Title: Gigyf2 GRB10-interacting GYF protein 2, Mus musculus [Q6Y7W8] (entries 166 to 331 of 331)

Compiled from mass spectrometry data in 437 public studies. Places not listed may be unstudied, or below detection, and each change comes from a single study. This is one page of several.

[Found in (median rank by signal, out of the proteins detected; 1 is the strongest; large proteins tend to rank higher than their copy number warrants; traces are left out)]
* small cell lung cancer cells — no. 3000 of 5700 (1 study)
* brain — no. 3100 of 6100 (19 studies, middle half 2800 to 3900)
* oocytes — no. 2800 of 4800 (2 studies, 2600 to 3000)
* bone marrow neutrophils — no. 2600 of 4200 (1 study)
* pancreatic cancer organoids — no. 2900 of 5100 (1 study)
* spleen T cells — no. 2300 of 3300 (1 study)
* striatum — no. 3400 of 7200 (4 studies, 2500 to 4100)
* bone marrow pro/pre-B cells — no. 2600 of 4200 (1 study)
* hippocampus — no. 3300 of 6600 (10 studies, middle half 2700 to 4100)
* colon (Mus musculus with Citrobacter rodentium) — no. 2800 of 4700 (1 study)
* corpus callosum — no. 2800 of 4500 (1 study)
* embryonic cerebral cortex — no. 3300 of 6200 (2 studies, 3100 to 3500)
* colon — no. 3300 of 6100 (6 studies, 1600 to 3700)
* cardiac outflow tract — no. 3400 of 6200 (1 study)
* subcutaneous adipose tissue — no. 3300 of 6200 (2 studies, 2500 to 4200)
* lung — no. 3500 of 6600 (11 studies, middle half 2500 to 4100)
* peritoneal exudate cells — no. 3000 of 4700 (1 study)
* preosteoclasts — no. 3200 of 5600 (1 study)
* cecum — no. 2800 of 4200 (1 study)
* pancreatic epithelial cells — no. 3200 of 5400 (1 study)
* T-cell blasts — no. 2800 of 4100 (1 study)
* stomach — no. 3800 of 7700 (3 studies, 3600 to 4800)
* kidney — no. 3500 of 6300 (14 studies, middle half 2800 to 4000)
* glomerulus — no. 3500 of 6300 (3 studies, 3300 to 4300)
* cancer-associated fibroblasts — no. 3300 of 5500 (1 study)
* heart — no. 3300 of 5400 (6 studies, 2000 to 4200)
* heart left ventricle — no. 3200 of 5100 (2 studies, 3200 to 3300)
* gonadal adipose tissue — no. 3600 of 6400 (1 study)
* epididymal white adipose tissue — no. 3500 of 6100 (2 studies, 3200 to 3900)
* dorsal root ganglion — no. 4100 of 7900 (3 studies, 2700 to 4200)
* brown adipose tissue — no. 4000 of 7000 (2 studies, 3900 to 4000)
* peritoneal macrophages — no. 3900 of 6800 (1 study)
* cultured microglia — no. 4000 of 7000 (1 study)
* γδT17 cells — no. 3700 of 6100 (1 study)
* kidney tubules — no. 3800 of 6100 (2 studies, 3700 to 3900)
* midbrain — no. 3500 of 5100 (1 study)
* astrocytes — no. 3900 of 6200 (1 study)
* cerebellum — no. 4000 of 6700 (4 studies, 3000 to 4600)
* subcutaneous white adipose tissue — no. 4200 of 7100 (2 studies, 3900 to 4500)
* late 1-cell embryo — no. 3600 of 5200 (2 studies)
* adipose tissue — no. 4200 of 6500 (1 study)
* gonadal white adipocytes — no. 4600 of 7600 (1 study)
* thoracic aorta — no. 4800 of 7900 (1 study)
* sciatic nerve — no. 4700 of 7200 (2 studies, 4600 to 4700)
* forebrain — no. 4800 of 7600 (1 study)
* spinal cord macrophages — no. 5200 of 8400 (1 study)
* kidney glomerulus — no. 5300 of 8800 (1 study)

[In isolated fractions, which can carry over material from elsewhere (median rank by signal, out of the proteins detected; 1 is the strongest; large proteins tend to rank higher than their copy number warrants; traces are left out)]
* embryonic stem cells, mitotic chromosomes — no. 410 of 3100 (1 study)
* RAW264.7 cells, phagosomes — no. 540 of 2800 (1 study)
* iKras PDAC cells, RNA-bound proteins (OOPS interface) — no. 540 of 2600 (1 study)
* bone marrow-derived dendritic cells, phagosomes — no. 640 of 2300 (1 study)
* liver, extracellular matrix — no. 800 of 2800 (1 study)
* embryonic stem cells, chromatin — no. 820 of 2900 (1 study)
* cerebral cortex, cytosol — no. 1400 of 8200 (1 study)
* hippocampus, cytosol — no. 1600 of 7800 (1 study)
* pluripotent stem cells, chromatin — no. 1400 of 5600 (1 study)
* embryonic stem cells, nucleus — no. 1400 of 5400 (2 studies, 1100 to 1700)
* heart left ventricle, soluble fraction — no. 1500 of 5500 (1 study)
* C2C12 cells, cytoplasm — no. 2000 of 6900 (1 study)
* bone marrow, cytoplasm — no. 2200 of 7300 (1 study)

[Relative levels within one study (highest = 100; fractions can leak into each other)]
* liver 100, kidney 58, brain 38
* blastocyst 100, morula 45, 8-cell embryo 36, 4-cell embryo 29, down to MII oocytes 25
* small intestine 100, liver 88, kidney 77, large intestine 55, down to heart 32
* dorsal spinal cord 100, paw skin 66, dorsal root ganglion 54, sciatic nerve 26
* fractions of neural stem cells: whole 100, cytosol 96, nucleus 41

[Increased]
* Eif4a1 knockout vs wild type, in splenic B cells from Cd23-cre mice activated for 24 h on CD40L-expressing feeder cells with IL-4: 1.8× (n=3)
* LPS + IL-4 stimulation vs naive, in primary B cells from mouse lymph nodes, activated in culture: 3× (n=3)
* activated vs naive, in primary B cells from mouse lymph nodes: 3.1× (n=3)
* LPS and IL-4 (24 h) vs naive, in CD19+ B cells sorted from lymph nodes of adult C57BL/6 mice: 2.4× (n=3)
* anti-CD40 (40 h) vs naive, in B cells purified from lymph nodes of adult C57BL/6 mice: 2.9× (n=3)
* anti-CD40 + IL-4 (40 h) vs naive, in B cells purified from lymph nodes of adult C57BL/6 mice: 2.2× (n=3)
* anti-IgM (40 h) vs naive, in B cells purified from lymph nodes of adult C57BL/6 mice: 3.7× (n=3)
* anti-IgM + anti-CD40 (40 h) vs naive, in B cells purified from lymph nodes of adult C57BL/6 mice: 4.1× (n=3); this study has 2 more such comparisons
* blastocyst vs full-grown oocyte, in blastocysts from C57BL/6J female x PWK/PhJ male mice, cultured in vitro from 8-cell embryos vs full-grown oocytes of C57BL/6J female mice: 4× (n=2)
* CD3/CD28 stimulation for 48 h vs not stimulated, Foxk1 knockout, in CD8+ T cells from wild-type mice: 2.7× (n=4)
* DSS colitis day 80 vs healthy, in decellularized extracellular matrix of colon from mice: 2.8× (n=5)
* wild-type Citrobacter rodentium infection vs uninfected, in intestinal epithelial cells isolated from the colon of mice: 1.5× (n=2)
* hepatocyte Tsc1 knockout with RagA GTP vs wild type, in livers of adult female mice after 24 h fasting: 1.4× (n=4)
* 4F mini-oocytes (day 21) vs in vivo fully grown oocytes, in oocyte-like cells (mini-oocytes) induced in culture from mouse embryonic stem cells vs fully grown oocytes collected from ovaries of mice: 1.8× (n=3)
* 8F mini-oocytes (day 21) vs in vivo fully grown oocytes, in oocyte-like cells (mini-oocytes) induced in culture from mouse embryonic stem cells vs fully grown oocytes collected from ovaries of mice: 1.9× (n=3)
* 24 h activation with anti-CD3/CD28 vs resting, young mice, in naive CD4+ T cells purified from spleens of mice: 5.3× (n=3)
* Ube2h conditional knockout vs wild type, in sorted blood reticulocytes of mice: 1.7× (n=3)
* Ube2h conditional knockout (Vav1-Cre) vs wild type, in sorted blood reticulocytes of mice: 1.7× (n=3)
* Maea conditional knockout (Vav1-Cre) vs wild type, in sorted blood reticulocytes of mice: 1.8× (n=2)

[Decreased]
* MYCi361 vs untreated, both activated, in primary B cells from mouse lymph nodes: 1.5× (n=3)
* quizartinib (24 h) vs untreated, in mouse Ba/F3 cells expressing FLT3-ITD with the insertion in the juxtamembrane domain: 1.7× (n=4)
* NMDA-induced chemical LTD vs untreated, in primary cortical neurons cultured from E16.5 C57BL/6 mouse embryos: 1.4× (n=4)
* CYLD-deficient vs wild-type, day 4 of reprogramming, in mouse embryonic fibroblasts and early iPSC colonies during reprogramming with Yamanaka factors: 1.6× (n=3)
* day 3 vs day 0 of reprogramming, CYLD-deficient, in mouse embryonic fibroblasts and early iPSC colonies during reprogramming with Yamanaka factors: 1.6× (n=3)
* day 4 neutrophils vs day 0 progenitors, control cells, in neutrophils differentiated from mouse Hoxb8 cells for 4 days vs mouse Hoxb8 cell-derived progenitors, before differentiation: 5.5× (n=3)
* Pam3CSK4 (100 ng/mL, 6 h) vs untreated, in immortalized bone-marrow-derived macrophages from mice: 3× (n=3)
* postnatal day 1 vs embryonic day 15.5, wild type, in whole lenses of postnatal day 1 C57BL/6J mice vs whole lenses of embryonic day 15.5 C57BL/6J mice: 1.3× (n=3)
* RNF185 shRNA knockdown vs empty pLKO vector control, in mouse prostate cancer MPC3 cells: quantified only in pLKO control (n=3)
* 24 h 2D culture of primary hepatocytes vs whole liver, in primary hepatocytes isolated from liver of adult male C57BL/6NTac mice and 2D-cultured vs liver of adult male C57BL/6NTac mice: 1.6× (n=8)
* IFN-γ activation vs resting, in phagosomes isolated from RAW264.7 mouse macrophages: 2.1× (n=3)
* 4 weeks vs 1 week of age, in spleen of C57BL/6J mice: 1.6× (n=10)

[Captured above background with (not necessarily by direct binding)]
* PSD95 turboID vs no turboID, in streptavidin pull-downs of biotinylated proteins from mouse cortical neurons: quantified only in PSD95 turboID (n=2)
* BirA*-Roquin-1 pull-down vs BirA* alone, in streptavidin pull-downs of BirA*-fusion proximity labeling in mouse embryonic fibroblasts (MEFs): 8× (n=4)
* FLAG-Eif4a2 isoform 1 pull-down vs empty FLAG vector, in anti-FLAG pull-downs from Eif4a2-knockout mouse embryonic stem cells: 3.4× (n=3)
* Homer1 intrabody-TurboID vs control TurboID, in biotinylated proteins captured from hippocampal CA1 pyramidal neurons of mice: 6.2× (n=4)
* BirA*-palladin proximity labelling vs BirA* control, in streptavidin pull-downs of biotinylated proteins from mouse im-PSC-C2 pancreatic fibroblasts: 2.6× (n=3)
* DIS3L-GFP pull-down vs wild-type mock pull-down, in anti-GFP pull-downs from liver of Dis3l-GFP knock-in mice and wild-type mice: quantified only in Liver DIS3L-GFP (n=2)
* TurboID-TTP pull-down vs TurboID alone, both after LPS for 4 h, in streptavidin pull-downs of biotinylated proteins from mouse RAW264.7 macrophage cells expressing TurboID: 44× (n=3)
* TurboID-TTP pull-down vs TurboID alone, both after epoxomicin for 4 h, in streptavidin pull-downs of biotinylated proteins from mouse RAW264.7 macrophage cells expressing TurboID: 24× (n=3)
* PSD-targeted TurboID vs no TurboID, in streptavidin pull-downs from somatosensory cortex of Tlx3-Cre mice (layer 5 IT neurons): quantified only in Tlx3 PSD (n=2)
* PSD-targeted TurboID vs no TurboID, in streptavidin pull-downs from somatosensory cortex of Sim1-Cre mice (layer 5 PT neurons): quantified only in Sim1 PSD (n=2)

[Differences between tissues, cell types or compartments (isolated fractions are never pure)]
* distal vs proximal colon epithelium, in Mus musculus: 1.5× lower (n=4)
* dorsal spinal cord vs dorsal root ganglia, in Mus musculus: 1.9× higher (n=6)
* kidney vs brain, in Mus musculus: 1.5× higher (n=2)
* liver vs brain, in Mus musculus: 2.6× higher (n=2)
* liver vs brain, in Mus musculus: 1.3× higher (n=2)
* lung vs liver, ZT7, in Mus musculus nuclear extract: 2.5× lower (n=3)
* nucleus vs whole cell input, in mouse neural stem cells: 2.1× lower (n=4)
* nucleus vs cytosol, in mouse neural stem cells: 2× lower (n=4)
* thymus vs spleen, in Mus musculus: 2.4× higher (n=3)

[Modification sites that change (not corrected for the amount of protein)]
* S1276 phosphorylation (Q6Y7W8): 1-NM-PP1 vs DMSO pretreatment, both with 4OHT induction, in Erk1-knockout, Erk2-null mouse embryonic stem cells expressing analogue-sensitive Erk2 Q103A and inducible cRAF-ErT2: 1.5× higher (n=3)
* S140 phosphorylation (Q6Y7W8): day 3 vs day 1 after plating, Erk1 R84H, in mouse NIH3T3 cell clones stably expressing human Erk1: 4.9× lower (n=3)
* S161 phosphorylation (Q6Y7W8): day 3 vs day 1 after plating, Erk1 R84H, in mouse NIH3T3 cell clones stably expressing human Erk1: 2.4× lower (n=3)
* S161 phosphorylation (Q6Y7W8): day 3 vs day 1 after plating, Erk1 R84S, in mouse NIH3T3 cell clones stably expressing human Erk1: 2.2× higher (n=3)
* S161 phosphorylation (Q6Y7W8): BVD-523 vs no inhibitor, wild-type Erk1, day 3, in mouse NIH3T3 cell clones stably expressing human Erk1: 5.1× lower (n=3)
* S161 phosphorylation (Q6Y7W8): BVD-523 vs no inhibitor, Erk1 R84S, day 3, in mouse NIH3T3 cell clones stably expressing human Erk1: 4.1× lower (n=3)
* S19 phosphorylation (Q6Y7W8): JAK2 V617F vs wild-type JAK2, both untreated, in mouse Ba/F3 pro-B cells expressing JAK2: 5.9× higher (n=4)
* S190 phosphorylation (Q6Y7W8): Ybx1 shRNA knockdown vs non-targeting shRNA, in mouse Ba/F3 pro-B cells expressing JAK2 V617F: 1.8× higher (n=4)
* S23 phosphorylation (Q6Y7W8): MEK inhibitor vs DMSO, in mouse Ba/F3 pro-B cells expressing JAK2 V617F: quantified only in DMSO (n=4)
* S26 phosphorylation (Q6Y7W8): insulin stimulation vs no insulin, both untreated, in 3T3-L1 adipocytes differentiated in culture from fibroblasts: 6.4× higher (n=4)
* S26 phosphorylation (Q6Y7W8): LY2090314 (100 nM, 20 min) vs DMSO, in mouse 3T3-L1 adipocytes differentiated in culture: 6× lower (n=4)
* S26 phosphorylation (Q6Y7W8): insulin (100 nM, 10 min) vs no insulin, in control cells, in mouse 3T3-L1 adipocytes differentiated in culture: 8.4× higher (n=6)
* S26 phosphorylation (Q6Y7W8): insulin (100 nM, 10 min) vs no insulin, in chronic insulin-treated cells, in mouse 3T3-L1 adipocytes differentiated in culture: 3.7× higher (n=4)
* S26 phosphorylation (Q6Y7W8): insulin (100 nM, 10 min) vs no insulin, in dexamethasone-treated cells, in mouse 3T3-L1 adipocytes differentiated in culture: 13× higher (n=4); this study has 6 more such comparisons
* S26 phosphorylation (Q6Y7W8): JAK2 V617F vs wild-type JAK2, both untreated, in mouse Ba/F3 pro-B cells expressing JAK2: 6× higher (n=4)
* S26 phosphorylation (Q6Y7W8): EPO vs untreated, wild-type JAK2, in mouse Ba/F3 pro-B cells expressing JAK2: 3.3× higher (n=4)
* S26 phosphorylation (Q6Y7W8): ruxolitinib and EPO vs EPO alone, wild-type JAK2, in mouse Ba/F3 pro-B cells expressing JAK2: 3.1× lower (n=4)
* S26 phosphorylation (Q6Y7W8): MEK inhibitor vs DMSO, in mouse Ba/F3 pro-B cells expressing JAK2 V617F: 2.2× lower (n=4)
* S26 phosphorylation (Q6Y7W8): 72 h of epiblast-like cell induction vs untreated, in mouse embryonic stem cells (E14TG2a) differentiated towards epiblast-like cells: 3.1× lower (n=4)
* S26 phosphorylation (Q6Y7W8): 4OHT induction of cRAF-ErT2 (2 h) vs non-induced, both with DMSO, in Erk1-knockout, Erk2-null mouse embryonic stem cells expressing analogue-sensitive Erk2 Q103A and inducible cRAF-ErT2: 2.6× higher (n=3)
* S26 phosphorylation (Q6Y7W8): 1-NM-PP1 vs DMSO pretreatment, both with 4OHT induction, in Erk1-knockout, Erk2-null mouse embryonic stem cells expressing analogue-sensitive Erk2 Q103A and inducible cRAF-ErT2: 1.8× lower (n=3)
* S26 phosphorylation (Q6Y7W8): long-acting glucagon analogue vs vehicle, chow diet, in liver of mice: 3.6× lower (n=4)
* S26 phosphorylation (Q6Y7W8): long-acting glucagon analogue vs vehicle, wild type on high-fat diet, in liver of mice: 2.7× lower (n=4)
* S26 phosphorylation (Q6Y7W8): 32 °C vs 37 °C, both in 350 mOsm/l medium, in quiescent primary lung fibroblasts from mice, grown to confluence in culture: 1.4× higher (n=2)
* S26 phosphorylation (Q6Y7W8): BVD-523 vs no inhibitor, Erk1 R84S, day 3, in mouse NIH3T3 cell clones stably expressing human Erk1: 2.5× lower (n=3)
* S30 phosphorylation (Q6Y7W8): insulin stimulation vs no insulin, both untreated, in 3T3-L1 adipocytes differentiated in culture from fibroblasts: 7.3× higher (n=4)
* S30 phosphorylation (Q6Y7W8): LY2090314 (100 nM, 20 min) vs DMSO, in mouse 3T3-L1 adipocytes differentiated in culture: 4.6× lower (n=4)
* S30 phosphorylation (Q6Y7W8): insulin (100 nM, 10 min) vs no insulin, in control cells, in mouse 3T3-L1 adipocytes differentiated in culture: 8.5× higher (n=6)
* S30 phosphorylation (Q6Y7W8): insulin (100 nM, 10 min) vs no insulin, in chronic insulin-treated cells, in mouse 3T3-L1 adipocytes differentiated in culture: 3.7× higher (n=4)
* S30 phosphorylation (Q6Y7W8): insulin (100 nM, 10 min) vs no insulin, in dexamethasone-treated cells, in mouse 3T3-L1 adipocytes differentiated in culture: 14× higher (n=4); this study has 6 more such comparisons
* S30 phosphorylation (Q6Y7W8): JAK2 V617F vs wild-type JAK2, both untreated, in mouse Ba/F3 pro-B cells expressing JAK2: 6.2× higher (n=4)
* S30 phosphorylation (Q6Y7W8): EPO vs untreated, wild-type JAK2, in mouse Ba/F3 pro-B cells expressing JAK2: 3.2× higher (n=4)
* S30 phosphorylation (Q6Y7W8): ruxolitinib and EPO vs EPO alone, wild-type JAK2, in mouse Ba/F3 pro-B cells expressing JAK2: 3.5× lower (n=4)
* S30 phosphorylation (Q6Y7W8): MEK inhibitor vs DMSO, in mouse Ba/F3 pro-B cells expressing JAK2 V617F: 2.4× lower (n=4)
* S30 phosphorylation (Q6Y7W8): 72 h of epiblast-like cell induction vs untreated, in mouse embryonic stem cells (E14TG2a) differentiated towards epiblast-like cells: 3.6× lower (n=4)
* S30 phosphorylation (Q6Y7W8): 4OHT induction of cRAF-ErT2 (2 h) vs non-induced, both with DMSO, in Erk1-knockout, Erk2-null mouse embryonic stem cells expressing analogue-sensitive Erk2 Q103A and inducible cRAF-ErT2: 3.7× higher (n=3)
* S30 phosphorylation (Q6Y7W8): 1-NM-PP1 vs DMSO pretreatment, both with 4OHT induction, in Erk1-knockout, Erk2-null mouse embryonic stem cells expressing analogue-sensitive Erk2 Q103A and inducible cRAF-ErT2: 2.2× lower (n=3)
* S30 phosphorylation (UID101854): 0.1 Gy X-rays vs unirradiated, 0.5 h after irradiation, in mouse IB10 embryonic stem cells: 1.7× lower (n=6)
* S30 phosphorylation (UID101854): 1 Gy X-rays vs unirradiated, 0.5 h after irradiation, in mouse IB10 embryonic stem cells: 1.6× lower (n=6)
* S30 phosphorylation (Q6Y7W8): hepatocyte Lkb1 knockout vs wild type, fasted, in liver of adult male fasted mice with inducible hepatocyte-specific Lkb1 deletion or Cre-negative Lkb1 flox littermate controls: 5.1× higher (n=4)
* S30 phosphorylation (Q6Y7W8): 450 mOsm/l medium vs 350 mOsm/l control, both at 37 °C, in quiescent primary lung fibroblasts from mice, grown to confluence in culture: 1.6× lower (n=2)
* S30 phosphorylation (Q6Y7W8): 32 °C vs 37 °C, both in 350 mOsm/l medium, in quiescent primary lung fibroblasts from mice, grown to confluence in culture: 1.9× lower (n=2)
* S30 phosphorylation (Q6Y7W8): Fgfr2 lacking exon 18 fused to Bicc1 vs full-length Fgfr2 fused to Bicc1, in mouse NMuMG mammary epithelial cells stably expressing the indicated construct: 1.6× higher (n=3)
* S340 phosphorylation (Q6Y7W8): JAK2 V617F vs wild-type JAK2, both untreated, in mouse Ba/F3 pro-B cells expressing JAK2: 2.2× higher (n=4)
* S377 phosphorylation (Q6Y7W8): dexamethasone vs untreated, both unstimulated, in mouse 3T3-L1 adipocytes differentiated in culture: 4.3× higher (n=4)
* S378 phosphorylation (Q6Y7W8): dexamethasone vs untreated, both unstimulated, in mouse 3T3-L1 adipocytes differentiated in culture: 3.2× higher (n=4)
* S594 phosphorylation (Q6Y7W8): Fgfr2 lacking exon 18 overexpression vs GFP, in mouse NMuMG mammary epithelial cells stably expressing the indicated construct: 1.6× higher (n=4)
* S650 phosphorylation (Q6Y7W8): TNF vs untreated, both insulin-stimulated, in mouse 3T3-L1 adipocytes differentiated in culture: 2.5× higher (n=4)
* S651 phosphorylation (Q6Y7W8): 6 h of epiblast-like cell induction vs untreated, in mouse embryonic stem cells (E14TG2a) differentiated towards epiblast-like cells: 9.7× lower (n=4)
* S651 phosphorylation (Q6Y7W8): 24 h of epiblast-like cell induction vs untreated, in mouse embryonic stem cells (E14TG2a) differentiated towards epiblast-like cells: 13× lower (n=4)
* S651 phosphorylation (Q6Y7W8): 72 h of epiblast-like cell induction vs untreated, in mouse embryonic stem cells (E14TG2a) differentiated towards epiblast-like cells: 9.6× lower (n=4)